**B-lymphocyte antigen CD19 (CD19) in Homo sapiens**

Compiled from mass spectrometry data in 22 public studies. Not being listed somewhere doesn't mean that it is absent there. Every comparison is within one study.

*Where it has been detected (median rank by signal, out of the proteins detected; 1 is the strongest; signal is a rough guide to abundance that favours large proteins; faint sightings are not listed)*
* breast — no. 1400 of 7300 (1 study)
* B-ALL cells — no. 850 of 1800 (1 study)
* SEM cells — no. 2000 of 8100 (1 study)
* tonsil — no. 2000 of 5000 (1 study)
* RS4;11 cells — no. 2300 of 5800 (1 study)
* chronic lymphocytic leukemia cells — no. 2000 of 3800 (3 studies, 850 to 2800)
* Ramos cells — no. 3100 of 6600 (3 studies, 980 to 3400)
* OCI-Ly1 cells — no. 3500 of 7900 (1 study)
* Burkitt lymphoma tumor — no. 2700 of 4900 (1 study)
* RC-K8 cells — no. 4000 of 7800 (1 study)
* NALM-6 cells — no. 4100 of 8100 (1 study)
* SD-1 cells — no. 3600 of 5700 (1 study)
* JeKo-1 cells — no. 3800 of 5500 (1 study)

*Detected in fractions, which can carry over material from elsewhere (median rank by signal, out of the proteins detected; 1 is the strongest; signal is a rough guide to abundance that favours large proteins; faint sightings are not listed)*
* SEM cells, cell surface — no. 18 of 2400 (1 study)
* BV-173 cells, cell surface — no. 28 of 2500 (1 study)
* KOPN-8 cells, cell surface — no. 36 of 2100 (1 study)
* RS4;11 cells, cell surface — no. 40 of 2600 (1 study)
* BJAB cells, cell surface — no. 27 of 940 (1 study)
* B cells, cell surface (Homo sapiens with Human gammaherpesvirus 4) — no. 18 of 410 (1 study)
* SUP-B15 cells, cell surface — no. 43 of 2300 (1 study)
* B-ALL cell lines, cell surface — no. 27 of 750 (1 study)
* B cells, cell surface — no. 21 of 380 (1 study)
* EBV B lymphoblastoid cells, cell surface — no. 85 of 2700 (1 study)
* BEL-1 cells, cell surface — no. 92 of 2300 (1 study)
* REH cells, cell surface — no. 110 of 2300 (1 study)
* TOM-1 cells, cell surface — no. 140 of 2300 (1 study)
* ARH-77 cells, cell surface — no. 320 of 2500 (1 study)

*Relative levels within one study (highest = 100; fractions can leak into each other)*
* SEM cells cell surface 100, KOPN-8 cells cell surface 32, SUP-B15 cells cell surface 31, BV-173 cells cell surface 27, down to BEL-1 cells cell surface 13
* RS4;11 cells 100, SD-1 cells 40
* KOPN-8 cells 100, SEM cells 78, 380 cells 64, MHH-CALL-4 cells 64, down to PF-382 cells 9

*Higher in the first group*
* 48 h after BCR stimulation vs before stimulation, in primary chronic lymphocytic leukemia B cells from peripheral blood of patients, cultured ex vivo: 1.6-fold (n=6)

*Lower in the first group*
* EBV infection (4 days) vs uninfected, in primary B cells isolated from human peripheral blood and cultured: 1.7-fold (n=3)
* EBV infection (7 days) vs uninfected, in primary B cells isolated from human peripheral blood and cultured: 2.5-fold (n=3)
* EBV infection (14 days) vs uninfected, in primary B cells isolated from human peripheral blood and cultured: 3.8-fold (n=3)
* EBV infection (28 days) vs uninfected, in primary B cells isolated from human peripheral blood and cultured: 4.9-fold (n=3)
* triple-negative breast tumor vs matched adjacent non-tumor tissue, in surgically resected breast tissue from patients with triple-negative breast cancer: 3.1-fold (n=9)

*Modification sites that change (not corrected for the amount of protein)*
* K335 ubiquitination (GlyGly on lysine) (P15391): 3-IB-PP1 (5 min) vs DMSO, in human TMD8 B-cell lymphoma cells expressing analog-sensitive CSK-T266G: 1.8-fold higher (n=3)
* S494 phosphorylation (P15391): 30 min anti-IgM stimulation vs unstimulated, both with DMSO solvent, in human BL-2 Burkitt lymphoma cells: 2-fold higher (n=2)
* S497 phosphorylation (P15391): 30 min anti-IgM stimulation vs unstimulated, both with DMSO solvent, in human BL-2 Burkitt lymphoma cells: 1.4-fold higher (n=2)
* S499 phosphorylation (P15391): 30 min anti-IgM stimulation vs unstimulated, both with DMSO solvent, in human BL-2 Burkitt lymphoma cells: 1.5-fold higher (n=2)
* Y348 tyrosine phosphorylation (P15391): CSK inhibitor (120 min) vs DMSO, in human DOHH2 B-cell lymphoma cells: 1.6-fold higher (n=3)
* Y348 tyrosine phosphorylation (P15391): CSK inhibitor (15 min) vs DMSO, in human TMD8 B-cell lymphoma cells: 1.8-fold higher (n=3)
* Y348 tyrosine phosphorylation (P15391): CSK inhibitor (120 min) vs DMSO, in human TMD8 B-cell lymphoma cells: 2.2-fold higher (n=3)
* Y500 phosphorylation (P15391): 30 min anti-IgM stimulation vs unstimulated, both with DMSO solvent, in human BL-2 Burkitt lymphoma cells: 1.4-fold higher (n=2)
* Y500 tyrosine phosphorylation (P15391): CSK inhibitor (15 min) vs DMSO, in human DOHH2 B-cell lymphoma cells: 1.8-fold higher (n=3)
* Y500 tyrosine phosphorylation (P15391): CSK inhibitor (120 min) vs DMSO, in human DOHH2 B-cell lymphoma cells: 1.9-fold lower (n=3)
* Y500 tyrosine phosphorylation (P15391): CSK inhibitor (15 min) vs DMSO, in human HBL1 B-cell lymphoma cells: 1.6-fold lower (n=3)
* Y500 tyrosine phosphorylation (P15391): CSK inhibitor (120 min) vs DMSO, in human HBL1 B-cell lymphoma cells: 1.9-fold lower (n=3)
* Y508 phosphorylation (P15391): 30 min anti-IgM stimulation vs unstimulated, both with DMSO solvent, in human BL-2 Burkitt lymphoma cells: 1.6-fold higher (n=2)
* Y508 tyrosine phosphorylation (P15391): CSK inhibitor (120 min) vs DMSO, in human HBL1 B-cell lymphoma cells: 2-fold lower (n=3)
* Y508 tyrosine phosphorylation (P15391): 3-IB-PP1 (15 min) vs DMSO, in human TMD8 B-cell lymphoma cells expressing analog-sensitive CSK-T266G: 1.8-fold higher (n=2)
* Y508 tyrosine phosphorylation (P15391): CSK inhibitor (15 min) vs DMSO, in human TMD8 B-cell lymphoma cells: 1.6-fold higher (n=3)
* Y508 tyrosine phosphorylation (P15391): CSK inhibitor (120 min) vs DMSO, in human TMD8 B-cell lymphoma cells: 1.8-fold higher (n=3)